PSD2 (PH and SEC7 domain-containing protein 2), Homo sapiens [Q9BQI7]

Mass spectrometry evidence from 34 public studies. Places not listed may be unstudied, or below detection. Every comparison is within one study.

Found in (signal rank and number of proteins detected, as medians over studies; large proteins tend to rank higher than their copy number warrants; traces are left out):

induced neurons; #1800 of 8000 (2 studies, 1500 to 2100)
Purkinje cells; #1200 of 3400 (1 study)
iPSC-derived cortical neurons; #1400 of 4600 (1 study)
SEM cells; #2300 of 8100 (1 study)
CA1 region of hippocampus; #2100 of 5300 (1 study)
iPSC-derived dopaminergic neurons; #2700 of 8800 (1 study)
motor cortex; #1700 of 3000 (1 study)
iPSC-derived neural cells; #2800 of 8300 (1 study)
dentate gyrus; #2300 of 4900 (1 study)
entorhinal cortex; #2400 of 4800 (1 study)
melanoma; #3000 of 7300 (1 study)
prefrontal cortex; #3300 of 8500 (1 study)
perirhinal cortex; #2700 of 4900 (1 study)
hippocampus; #2700 of 4200 (3 studies, 1800 to 2900)
cortical organoids; #3200 of 6100 (1 study)
substantia nigra; #3000 of 5200 (1 study)
iPSC-derived neurons; #3600 of 6900 (3 studies, 2500 to 3900)
brain; #3300 of 5700 (2 studies, 3200 to 3300)
temporal cortex; #3000 of 4800 (2 studies, 2600 to 3400)
cerebral cortex; #3400 of 5500 (2 studies, 3000 to 3800)
white matter; #4000 of 6900 (1 study)
iPSC-derived neuronal cells; #4300 of 7600 (1 study)
cerebral organoids; #4200 of 6900 (2 studies, 3100 to 5200)

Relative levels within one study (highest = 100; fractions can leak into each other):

ALL-PO cells 100, Kasumi-10 cells 88, HPB-ALL cells 38, P12-ICHIKAWA cells 37, down to MN-60 cells 12

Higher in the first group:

cortical organoids (IDMA medium) vs undifferentiated iPSCs, in 10-week cortical organoids differentiated from human induced pluripotent stem cells vs human induced pluripotent stem cells (UCLiOO017-A-1 line): quantified only in IDMA organoid (n=3)
cortical organoids (BrainPhys medium) vs undifferentiated iPSCs, in 10-week cortical organoids differentiated from human induced pluripotent stem cells vs human induced pluripotent stem cells (UCLiOO017-A-1 line): quantified only in BrainPhys organoid (n=3)
14 days of differentiation (PBS) vs undifferentiated, in human neural stem cells differentiated in culture for 14 days vs human neural stem cells in culture: quantified only in PBS (n=3)
Ngn2-induced neurons (18 days) vs hiPSCs, in human hiPSC-derived Ngn2-induced neurons vs human hiPSCs: 11x (n=2)
day 7 of neuronal induction vs undifferentiated iPSCs, in human iPSC-derived cells carrying doxycycline-inducible NGN2, cultured feeder-free: quantified only in Day 7 neurons (n=3)
day 14 of neuronal induction vs undifferentiated iPSCs, in human iPSC-derived cells carrying doxycycline-inducible NGN2, cultured feeder-free: quantified only in Day 14 neurons (n=3)
day 10 of neuronal differentiation vs undifferentiated iPSCs, in human KOLF2.1J iPSCs differentiated into neurons in culture: 3700x (n=5)
day 14 of neuronal differentiation vs undifferentiated iPSCs, in human KOLF2.1J iPSCs differentiated into neurons in culture: 12000x (n=5)
day 21 of neuronal differentiation vs undifferentiated iPSCs, in human KOLF2.1J iPSCs differentiated into neurons in culture: 19000x (n=5)
day 28 of neuronal differentiation vs undifferentiated iPSCs, in human KOLF2.1J iPSCs differentiated into neurons in culture: 17000x (n=5)
CTCF degradation by IAA (48 h) vs untreated, in human SEM B-cell acute lymphoblastic leukemia cells carrying an auxin-inducible degron on CTCF: 1.5x (n=3)
SW620 vs SW480 cells, in human SW620 colorectal adenocarcinoma cells vs human SW480 colorectal adenocarcinoma cells: 1.7x (n=3)
semantic dementia vs non-demented controls, in laser-microdissected grey matter of temporal cortex from human post-mortem brain: 2.1x (n=22)

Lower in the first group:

day 3 of neuronal differentiation vs undifferentiated iPSCs, in human KOLF2.1J iPSCs differentiated into neurons in culture: quantified only in day 0 (n=5)
fragile X syndrome vs control, in neurons differentiated from human pluripotent stem cells: quantified only in Control (n=4)